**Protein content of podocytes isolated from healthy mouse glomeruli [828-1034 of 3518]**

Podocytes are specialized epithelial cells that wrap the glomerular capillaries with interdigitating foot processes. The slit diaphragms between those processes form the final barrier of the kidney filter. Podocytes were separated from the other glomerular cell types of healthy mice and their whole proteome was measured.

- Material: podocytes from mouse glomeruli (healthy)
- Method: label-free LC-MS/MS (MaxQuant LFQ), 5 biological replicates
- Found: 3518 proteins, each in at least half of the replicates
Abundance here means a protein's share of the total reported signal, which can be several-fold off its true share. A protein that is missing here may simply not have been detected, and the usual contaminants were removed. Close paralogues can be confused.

| symbol | abundance (%) | seen in |
| --- | --- | --- |
| Uba2 | 0.016 | 5/5 |
| Mtch2 | 0.016 | 5/5 |
| Rtn1 | 0.016 | 4/5 |
| Ripor1 | 0.016 | 5/5 |
| Vps29 | 0.015 | 5/5 |
| Cryz | 0.015 | 5/5 |
| Tmem43 | 0.015 | 5/5 |
| Acaa1a/Acaa1b | 0.015 | 5/5 |
| Cyp27a1 | 0.015 | 5/5 |
| Stat1 | 0.015 | 5/5 |
| Impa1 | 0.015 | 5/5 |
| Magt1 | 0.015 | 5/5 |
| Srsf6 | 0.015 | 5/5 |
| Agrn | 0.015 | 5/5 |
| Hint1 | 0.015 | 5/5 |
| Ccdc47 | 0.015 | 5/5 |
| Cdc42bpb | 0.015 | 5/5 |
| Sf3a1 | 0.015 | 5/5 |
| Acin1 | 0.015 | 5/5 |
| Hdgfl3 | 0.015 | 5/5 |
| St13 | 0.015 | 5/5 |
| Appl1 | 0.015 | 5/5 |
| Tra2b | 0.015 | 5/5 |
| Lman2 | 0.015 | 5/5 |
| Mars1 | 0.015 | 5/5 |
| Psip1 | 0.015 | 5/5 |
| Nme3 | 0.015 | 5/5 |
| Stt3b | 0.015 | 5/5 |
| Pitpna | 0.015 | 5/5 |
| C1qbp | 0.015 | 5/5 |
| Nipsnap2 | 0.015 | 5/5 |
| Slc25a20 | 0.015 | 5/5 |
| Fkbp4 | 0.015 | 5/5 |
| Myzap | 0.015 | 5/5 |
| Srprb/Tf | 0.015 | 5/5 |
| Cbx3 | 0.015 | 5/5 |
| Itga1 | 0.015 | 5/5 |
| Pfas | 0.015 | 5/5 |
| Nup205 | 0.015 | 5/5 |
| Dbnl | 0.015 | 5/5 |
| Gnai3 | 0.014 | 5/5 |
| Pccb | 0.014 | 5/5 |
| Klc1 | 0.014 | 5/5 |
| Vps52 | 0.014 | 5/5 |
| G6pdx | 0.014 | 5/5 |
| Arpc5l | 0.014 | 5/5 |
| Psma4 | 0.014 | 5/5 |
| Dnaja2 | 0.014 | 5/5 |
| Trap1 | 0.014 | 5/5 |
| U2af2 | 0.014 | 5/5 |
| Ap3b1 | 0.014 | 5/5 |
| H6pd | 0.014 | 5/5 |
| Galnt10 | 0.014 | 5/5 |
| Acly | 0.014 | 5/5 |
| Tmx3 | 0.014 | 5/5 |
| Pdgfrb | 0.014 | 5/5 |
| Tm9sf4 | 0.014 | 5/5 |
| Pawr | 0.014 | 5/5 |
| Cab39 | 0.014 | 5/5 |
| Crk | 0.014 | 5/5 |
| Iars2 | 0.014 | 5/5 |
| Ppp1cb | 0.014 | 5/5 |
| Ptma | 0.014 | 5/5 |
| Sord | 0.014 | 5/5 |
| Lamp1 | 0.014 | 5/5 |
| Cav1 | 0.014 | 5/5 |
| Stxbp3 | 0.014 | 5/5 |
| Dnm1l | 0.014 | 5/5 |
| Rbm39 | 0.014 | 5/5 |
| Rab8a | 0.014 | 5/5 |
| H2-D1 | 0.014 | 5/5 |
| Tmed4 | 0.014 | 5/5 |
| Eps15l1 | 0.014 | 5/5 |
| Pgm2 | 0.014 | 5/5 |
| Uaca | 0.014 | 5/5 |
| Mta2 | 0.014 | 5/5 |
| Sec63 | 0.014 | 5/5 |
| Mtdh | 0.014 | 5/5 |
| Tom1l2 | 0.014 | 5/5 |
| Rab21 | 0.014 | 5/5 |
| Tpm3-rs7 | 0.014 | 5/5 |
| Pak1 | 0.014 | 5/5 |
| Ebp | 0.014 | 5/5 |
| Fkbp1a | 0.014 | 5/5 |
| Nedd4 | 0.014 | 5/5 |
| Mogs | 0.014 | 5/5 |
| Cr1l | 0.013 | 5/5 |
| Sec23a | 0.013 | 5/5 |
| Ctbp1 | 0.013 | 5/5 |
| Cryab | 0.013 | 4/5 |
| Ppp2cb | 0.013 | 5/5 |
| Isyna1 | 0.013 | 5/5 |
| Ralgapa1 | 0.013 | 3/5 |
| Gmfb | 0.013 | 5/5 |
| Cxadr | 0.013 | 5/5 |
| Nup155 | 0.013 | 5/5 |
| Tomm70 | 0.013 | 5/5 |
| Khdrbs1 | 0.013 | 5/5 |
| Ap1g1 | 0.013 | 5/5 |
| Itm2b | 0.013 | 5/5 |
| Strap | 0.013 | 5/5 |
| Iars1 | 0.013 | 5/5 |
| Ecpas | 0.013 | 5/5 |
| Sh3bgrl2 | 0.013 | 5/5 |
| Hnrnph3 | 0.013 | 5/5 |
| Tagln | 0.013 | 4/5 |
| Cops2 | 0.013 | 5/5 |
| Map2k1 | 0.013 | 5/5 |
| Dync1i2 | 0.013 | 5/5 |
| Rpl34 | 0.013 | 5/5 |
| Arhgef17 | 0.013 | 5/5 |
| Safb | 0.013 | 5/5 |
| Prdx4 | 0.013 | 5/5 |
| Supt16h | 0.013 | 5/5 |
| Fam98b | 0.013 | 5/5 |
| Ndufa9 | 0.013 | 5/5 |
| Cyb5b | 0.013 | 5/5 |
| Api5 | 0.013 | 5/5 |
| Idh3g | 0.013 | 5/5 |
| P3h2 | 0.013 | 5/5 |
| Atp5if1 | 0.013 | 4/5 |
| Magoh/Magohb | 0.013 | 5/5 |
| Anxa11 | 0.013 | 5/5 |
| Endod1 | 0.013 | 5/5 |
| Rps26 | 0.013 | 5/5 |
| Lrpap1 | 0.013 | 5/5 |
| Cryl1 | 0.013 | 5/5 |
| Zmpste24 | 0.013 | 5/5 |
| Mapk3 | 0.013 | 5/5 |
| Oplah | 0.013 | 5/5 |
| Snx1 | 0.013 | 5/5 |
| Pkp2 | 0.013 | 5/5 |
| RTRAF | 0.013 | 5/5 |
| Syne2 | 0.013 | 5/5 |
| Eif3i | 0.013 | 5/5 |
| Dek | 0.013 | 5/5 |
| Efnb1 | 0.013 | 5/5 |
| Abcb7 | 0.012 | 5/5 |
| Myo5a | 0.012 | 5/5 |
| Kif13b | 0.012 | 5/5 |
| Ptms | 0.012 | 5/5 |
| Cpne3 | 0.012 | 5/5 |
| Csnk2a1 | 0.012 | 5/5 |
| Apex1 | 0.012 | 5/5 |
| Lrrc1 | 0.012 | 5/5 |
| Acsl4 | 0.012 | 5/5 |
| Rps12 | 0.012 | 5/5 |
| Rab3b | 0.012 | 5/5 |
| Vps26b | 0.012 | 5/5 |
| Rbbp7 | 0.012 | 5/5 |
| Eif3e | 0.012 | 5/5 |
| Mark2 | 0.012 | 5/5 |
| Sec22b | 0.012 | 5/5 |
| Gnaq | 0.012 | 5/5 |
| Ubr4 | 0.012 | 5/5 |
| Hnrnpll | 0.012 | 5/5 |
| Psmc4 | 0.012 | 5/5 |
| Srpra | 0.012 | 5/5 |
| Snx9 | 0.012 | 5/5 |
| Ak3 | 0.012 | 5/5 |
| Nap1l4 | 0.012 | 5/5 |
| Gsk3b | 0.012 | 5/5 |
| Ano6 | 0.012 | 5/5 |
| Slc12a4 | 0.012 | 5/5 |
| Llgl2 | 0.012 | 5/5 |
| Ppp1r7 | 0.012 | 5/5 |
| Fis1 | 0.012 | 5/5 |
| Naca | 0.012 | 5/5 |
| Tars1 | 0.012 | 5/5 |
| Clasp2 | 0.012 | 5/5 |
| Strn3 | 0.012 | 5/5 |
| Tpt1 | 0.012 | 5/5 |
| Ptpn11 | 0.012 | 5/5 |
| Timm44 | 0.012 | 5/5 |
| Cox5a | 0.012 | 5/5 |
| Pds5b | 0.012 | 5/5 |
| Acsf2 | 0.012 | 5/5 |
| Ccar1 | 0.012 | 5/5 |
| Agpat4 | 0.012 | 5/5 |
| Npl | 0.012 | 5/5 |
| Mfge8 | 0.012 | 5/5 |
| Srgap2 | 0.012 | 5/5 |
| Tsn | 0.012 | 5/5 |
| Thrap3 | 0.012 | 5/5 |
| Hcfc1 | 0.012 | 5/5 |
| Fmo5 | 0.012 | 5/5 |
| Ap2s1 | 0.012 | 5/5 |
| Dnajc13 | 0.012 | 5/5 |
| Ptpn23 | 0.012 | 5/5 |
| Tmt1a | 0.011 | 5/5 |
| Polr2a | 0.011 | 5/5 |
| Parp1 | 0.011 | 5/5 |
| Snrnp40 | 0.011 | 5/5 |
| Rps24 | 0.011 | 5/5 |
| Ahcyl2 | 0.011 | 5/5 |
| Baz1b | 0.011 | 5/5 |
| Srp72 | 0.011 | 5/5 |
| Pepd | 0.011 | 5/5 |
| Clint1 | 0.011 | 5/5 |
| Psmd12 | 0.011 | 5/5 |
| Rhog | 0.011 | 5/5 |
| Erc1 | 0.011 | 5/5 |
| Eif4g1 | 0.011 | 5/5 |
| Atp6v0a1 | 0.011 | 5/5 |
| Myo5b | 0.011 | 5/5 |
| Vps26a | 0.011 | 5/5 |
| Nup93 | 0.011 | 5/5 |